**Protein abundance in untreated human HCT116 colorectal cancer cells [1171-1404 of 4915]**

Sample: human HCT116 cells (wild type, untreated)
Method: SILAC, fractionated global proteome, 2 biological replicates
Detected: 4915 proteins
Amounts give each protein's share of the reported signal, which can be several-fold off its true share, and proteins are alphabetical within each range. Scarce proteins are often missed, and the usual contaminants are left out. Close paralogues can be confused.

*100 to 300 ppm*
symbol,description
ACOT9,"Acyl-coenzyme A thioesterase 9, mitochondrial"
ACP1,Low molecular weight phosphotyrosine protein phosphatase
ATXN10,Ataxin-10
BZW2,eIF5-mimic protein 1
CCAR1,Cell division cycle and apoptosis regulator protein 1
CCDC6,Coiled-coil domain-containing protein 6
CSNK2A2,Casein kinase II subunit alpha'
CTBP1,C-terminal-binding protein 1
DAP3,Small ribosomal subunit protein mS29
DCBLD2,"Discoidin, CUB and LCCL domain-containing protein 2"
DCTN1,Dynactin subunit 1
DYNC1I2,Cytoplasmic dynein 1 intermediate chain 2
ECI1,"Enoyl-CoA delta isomerase 1, mitochondrial"
ENO2,Gamma-enolase
GLRX3,Glutaredoxin-3
GLS,"Glutaminase kidney isoform, mitochondrial"
HLA-A,"HLA class I histocompatibility antigen, A alpha chain"
HUWE1,E3 ubiquitin-protein ligase HUWE1
KIFC1,Kinesin-like protein KIFC1
LGALS3,Galectin-3
NCBP1,Nuclear cap-binding protein subunit 1
NMD3,60S ribosomal export protein NMD3
NOP14,Nucleolar protein 14
NUFIP2,FMR1-interacting protein NUFIP2
NXN,Nucleoredoxin
PFDN5,Prefoldin subunit 5
PFDN6,Prefoldin subunit 6
PIN1,Peptidyl-prolyl cis-trans isomerase NIMA-interacting 1
PLCB3,"1-phosphatidylinositol 4,5-bisphosphate phosphodiesterase beta-3"
PLRG1,Pleiotropic regulator 1
PNPO,Pyridoxine-5'-phosphate oxidase
POLDIP3,Polymerase delta-interacting protein 3
POMP,Proteasome maturation protein
POP1,Ribonucleases P/MRP protein subunit POP1
PSIP1,PC4 and SFRS1-interacting protein
PTPN1,Tyrosine-protein phosphatase non-receptor type 1
PWP2,Periodic tryptophan protein 2 homolog
RFC5,Replication factor C subunit 5
SAP18,Histone deacetylase complex subunit SAP18
SH3GL1,Endophilin-A2
SHTN1,Shootin-1
SLIRP,"SRA stem-loop-interacting RNA-binding protein, mitochondrial"
SNRPN/SNRPB,Small nuclear ribonucleoprotein-associated protein N
SRP9,Signal recognition particle 9 kDa protein
SRPRB,Signal recognition particle receptor subunit beta
SRSF10,Serine/arginine-rich splicing factor 10
TIMM8A,Mitochondrial import inner membrane translocase subunit Tim8 A
TMEM33,Transmembrane protein 33
USP39,Ubiquitin carboxyl-terminal hydrolase 39
UTP15,U3 small nucleolar RNA-associated protein 15 homolog
UTP20,Small subunit processome component 20 homolog
WDR3,WD repeat-containing protein 3

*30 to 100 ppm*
gene,name
A0A1W2PNV4,Actin-related protein 2/3 complex subunit 1A
AATF,Protein AATF
ACOX1,Peroxisomal acyl-coenzyme A oxidase 1
ACTL6A,Actin-like protein 6A
ADRM1,Proteasomal ubiquitin receptor ADRM1
AFG3L2,Mitochondrial inner membrane m-AAA protease component AFG3L2
AK4,"Adenylate kinase 4, mitochondrial"
ALCAM,CD166 antigen
AP1B1,AP-1 complex subunit beta-1
AP1G1,AP-1 complex subunit gamma-1
AP3B1,AP-3 complex subunit beta-1
AP3S1,AP-3 complex subunit sigma-1
ARHGEF1,Rho guanine nucleotide exchange factor 1
ATL3,Atlastin-3
ATP5F1D,"ATP synthase F(1) complex subunit delta, mitochondrial"
ATP5IF1,"ATPase inhibitor, mitochondrial"
ATP6V1B2,"V-type proton ATPase subunit B, brain isoform"
BLMH,Bleomycin hydrolase
CBX5,Chromobox protein homolog 5
CCDC86,Coiled-coil domain-containing protein 86
CDH3,Cadherin-3
CEBPZ,CCAAT/enhancer-binding protein zeta
CHCHD3,MICOS complex subunit MIC19
CIRBP,Cold-inducible RNA-binding protein
COPE,Coatomer subunit epsilon
COPS6,COP9 signalosome complex subunit 6
CORO1B,Coronin-1B
CPSF3,Cleavage and polyadenylation specificity factor subunit 3
CRKL,Crk-like protein
CTBP2,C-terminal-binding protein 2
CTSB,Cathepsin B
CTSD,Cathepsin D
CUL3,Cullin-3
DAZAP1,DAZ-associated protein 1
DDX27,Probable ATP-dependent RNA helicase DDX27
DECR1,"2,4-dienoyl-CoA reductase [(3E)-enoyl-CoA-producing], mitochondrial"
DEK,Protein DEK
DFFA,DNA fragmentation factor subunit alpha
DPY30,Protein dpy-30 homolog
DPYSL2,Dihydropyrimidinase-related protein 2
DTYMK,Thymidylate kinase
ECHS1,"Enoyl-CoA hydratase, mitochondrial"
EDF1,Endothelial differentiation-related factor 1
EEF1E1,Eukaryotic translation elongation factor 1 epsilon-1
EIF4A2,Eukaryotic initiation factor 4A-II
ELOVL1,Very long chain fatty acid elongase 1
EMG1,Ribosomal RNA small subunit methyltransferase NEP1
ENOPH1,Enolase-phosphatase E1
ENSA,Alpha-endosulfine
EPPK1,Epiplakin
EPS8L2,Epidermal growth factor receptor kinase substrate 8-like protein 2
ESF1,ESF1 homolog
ESPN,Espin
ESRP1,Epithelial splicing regulatory protein 1
EXOSC3,Exosome complex component RRP40
FAF2,FAS-associated factor 2
FDXR,"NADPH:adrenodoxin oxidoreductase, mitochondrial"
FHL2,Four and a half LIM domains protein 2
GAPVD1,GTPase-activating protein and VPS9 domain-containing protein 1
GFM1,"Elongation factor G, mitochondrial"
GNB2,Guanine nucleotide-binding protein G(I)/G(S)/G(T) subunit beta-2
GNPDA1,Glucosamine-6-phosphate deaminase 1
GORASP2,Golgi reassembly-stacking protein 2
GPRC5A,Retinoic acid-induced protein 3
GSN,Gelsolin
H1-10,Histone H1.10
HEXB,Beta-hexosaminidase subunit beta
HGS,Hepatocyte growth factor-regulated tyrosine kinase substrate
HM13,Signal peptide peptidase
HMOX2,Heme oxygenase 2
HPCAL1/HPCA,Hippocalcin-like protein 1
HSPBP1,Hsp70-binding protein 1
HYPK,Huntingtin-interacting protein K
ILKAP,Integrin-linked kinase-associated serine/threonine phosphatase 2C
KPNA4,Importin subunit alpha-3
KRI1,Protein KRI1 homolog
LAD1,Ladinin-1
LSM5,U6 snRNA-associated Sm-like protein LSm5
MAT2B,Methionine adenosyltransferase 2 subunit beta
MBNL1,Muscleblind-like protein 1
MDC1,Mediator of DNA damage checkpoint protein 1
MOGS,Mannosyl-oligosaccharide glucosidase
MRM1,"rRNA methyltransferase 1, mitochondrial"
MRPS35,Small ribosomal subunit protein mS35
MYCBP,c-Myc-binding protein
NANS,N-acetylneuraminate-9-phosphate synthase
NCAPD2,Condensin complex subunit 1
NDRG1,Protein NDRG1
NDUFA8,NADH dehydrogenase [ubiquinone] 1 alpha subcomplex subunit 8
NDUFS1,"NADH-ubiquinone oxidoreductase 75 kDa subunit, mitochondrial"
NDUFS3,"NADH dehydrogenase [ubiquinone] iron-sulfur protein 3, mitochondrial"
NOC4L,Nucleolar complex protein 4 homolog
NOSIP,Nitric oxide synthase-interacting protein
NRDC,Nardilysin
NUP153,Nuclear pore complex protein Nup153
NUP160,Nuclear pore complex protein Nup160
OPA1,"Dynamin-like GTPase OPA1, mitochondrial"
PDE12,"2',5'-phosphodiesterase 12"
PDLIM7,PDZ and LIM domain protein 7
PGLS,6-phosphogluconolactonase
PGM3,Phosphoacetylglucosamine mutase
PGP,Glycerol-3-phosphate phosphatase
PLOD1,"Procollagen-lysine,2-oxoglutarate 5-dioxygenase 1"
PLS1,Plastin-1
POLR1G,DNA-directed RNA polymerase I subunit RPA34
PPIF,"Peptidyl-prolyl cis-trans isomerase F, mitochondrial"
PPIH,Peptidyl-prolyl cis-trans isomerase H
PPP1CC,Serine/threonine-protein phosphatase PP1-gamma catalytic subunit
PPP1R12A,Protein phosphatase 1 regulatory subunit 12A
PPP1R8,Nuclear inhibitor of protein phosphatase 1
PPP2R2A,Serine/threonine-protein phosphatase 2A 55 kDa regulatory subunit B alpha isoform
PRPF31,U4/U6 small nuclear ribonucleoprotein Prp31
PRRC2A,Protein PRRC2A
PSMB6,Proteasome subunit beta type-6
PSME2,Proteasome activator complex subunit 2
PTCD3,Small ribosomal subunit protein mS39
PTRH2,"Peptidyl-tRNA hydrolase 2, mitochondrial"
PYCR2,Pyrroline-5-carboxylate reductase 2
RAB11FIP1,Rab11 family-interacting protein 1
RAB21,Ras-related protein Rab-21
RAB6A/RAB6B,Ras-related protein Rab-6A
RAE1,mRNA export factor RAE1
RALY,RNA-binding protein Raly
RANBP3,Ran-binding protein 3
RAP1B/RAP1BL,Ras-related protein Rap-1b
RAVER1,Ribonucleoprotein PTB-binding 1
RBM3,RNA-binding protein 3
RBM4,RNA-binding protein 4
RIOK2,Serine/threonine-protein kinase RIO2
RNF40,E3 ubiquitin-protein ligase BRE1B
RPL37,Large ribosomal subunit protein eL37
RPL37A,Large ribosomal subunit protein eL43
SCAMP1,Secretory carrier-associated membrane protein 1
SCAMP3,Secretory carrier-associated membrane protein 3
SERPINB6,Serpin B6
SH3KBP1,SH3 domain-containing kinase-binding protein 1
SLC7A5,Large neutral amino acids transporter small subunit 1
SMCHD1,Structural maintenance of chromosomes flexible hinge domain-containing protein 1
SMN1,Survival motor neuron protein
SNX3,Sorting nexin-3
SOD2,"Superoxide dismutase [Mn], mitochondrial"
SPINT2,Kunitz-type protease inhibitor 2
SRI,Sorcin
SRPRA,Signal recognition particle receptor subunit alpha
SSR4,Translocon-associated protein subunit delta
STAT1,Signal transducer and activator of transcription 1-alpha/beta
STK24,Serine/threonine-protein kinase 24
STT3A,Dolichyl-diphosphooligosaccharide--protein glycosyltransferase subunit STT3A
SUCLG2,"Succinate--CoA ligase [GDP-forming] subunit beta, mitochondrial"
SURF4,Surfeit locus protein 4
TACO1,Translational activator of cytochrome c oxidase 1
TBCD,Tubulin-specific chaperone D
TECR,Very-long-chain enoyl-CoA reductase
TIMM13,Mitochondrial import inner membrane translocase subunit Tim13
TIMM50,Mitochondrial import inner membrane translocase subunit TIM50
TK1,"Thymidine kinase, cytosolic"
TMED10,Transmembrane emp24 domain-containing protein 10
TMED9,Transmembrane emp24 domain-containing protein 9
TNPO3,Transportin-3
TOR1AIP1,Torsin-1A-interacting protein 1
TRA2B,Transformer-2 protein homolog beta
TRIP12,E3 ubiquitin-protein ligase TRIP12
TTC4,Tetratricopeptide repeat protein 4
TTN,Titin
TWF2,Twinfilin-2
UBA3,NEDD8-activating enzyme E1 catalytic subunit
UBAP2,Ubiquitin-associated protein 2
UBE2S,Ubiquitin-conjugating enzyme E2 S
UBE2T,Ubiquitin-conjugating enzyme E2 T
UCHL5,Ubiquitin carboxyl-terminal hydrolase isozyme L5
UQCRFS1/UQCRFS1P1,"Cytochrome b-c1 complex subunit Rieske, mitochondrial"
USP15,Ubiquitin carboxyl-terminal hydrolase 15
UTP4,U3 small nucleolar RNA-associated protein 4 homolog
VAPB,Vesicle-associated membrane protein-associated protein B/C
VDAC3,Non-selective voltage-gated ion channel VDAC3
VTA1,Vacuolar protein sorting-associated protein VTA1 homolog
WBP11,WW domain-binding protein 11
WDR46,WD repeat-containing protein 46
YARS2,"Tyrosine--tRNA ligase, mitochondrial"
YTHDF2,YTH domain-containing family protein 2
ZC3HAV1,Zinc finger CCCH-type antiviral protein 1
ZNF207,BUB3-interacting and GLEBS motif-containing protein ZNF207